**SLY1 – SEC1 family transport protein SLY1, Oryza sativa**

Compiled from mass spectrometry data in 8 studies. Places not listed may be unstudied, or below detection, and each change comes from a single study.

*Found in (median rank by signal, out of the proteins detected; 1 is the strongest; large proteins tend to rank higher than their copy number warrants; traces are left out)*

- seed [#1300 of 6000 (1 study)]
- leaf [#1400 of 6200 (5 studies, 930 to 2800)]
- anther [#890 of 1700 (1 study)]
- shoot (Oryza sativa with Rhizoctonia solani) [#1600 of 4300 (1 study)]
- shoot [#1700 of 4300 (1 study)]
- leaf (Oryza sativa with Magnaporthe oryzae) [#1300 of 2300 (1 study)]
- seedling [#2000 of 4200 (1 study)]